Rhodotorula toruloides RHTO_02062 – Succinate-semialdehyde dehydrogenase

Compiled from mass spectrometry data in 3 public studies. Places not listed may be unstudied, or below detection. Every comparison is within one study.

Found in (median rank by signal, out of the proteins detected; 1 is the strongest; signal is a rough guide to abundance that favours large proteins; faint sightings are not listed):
cultured cells — rank 750 of 2800 (3 studies, 720 to 1300)

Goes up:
120 h stationary phase vs 48 h exponential phase [Rhodotorula toruloides cells grown on xylose in batch bioreactors]: 1.7× (n=3)
168 h late stationary phase vs 48 h exponential phase [Rhodotorula toruloides cells grown on xylose in batch bioreactors]: 1.6× (n=3)
adapted strain with 20 mmol/L H2O2 (171 h) vs parental strain without H2O2 (168 h), both in late stationary phase [Rhodotorula toruloides cells grown on xylose in batch bioreactors]: 1.6× (n=3)